## 24-Oxocholesterol

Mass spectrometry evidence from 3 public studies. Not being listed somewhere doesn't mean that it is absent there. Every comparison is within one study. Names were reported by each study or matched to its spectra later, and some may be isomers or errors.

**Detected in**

- feces (Homo sapiens) | 1 study
- liver (Homo sapiens) | 1 study
- blood plasma (Homo sapiens) | 1 study
- feces (microbial community with Panthera tigris) | 1 study